**CG17034 (Phospholipid-transporting ATPase), Drosophila melanogaster**

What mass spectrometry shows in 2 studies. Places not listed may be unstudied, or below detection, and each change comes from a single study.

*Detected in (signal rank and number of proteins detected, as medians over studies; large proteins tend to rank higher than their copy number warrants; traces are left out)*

* S2R+ cells; no. 2100 of 4200 (1 study)

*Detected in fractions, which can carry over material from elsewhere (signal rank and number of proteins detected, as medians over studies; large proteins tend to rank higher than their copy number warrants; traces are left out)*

* S2 cells, lipid droplets; no. 920 of 4100 (1 study)

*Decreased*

* Drosophila S2R+ cells; Fl(2)d knockdown vs lacZ control knockdown: 2-fold (n=4)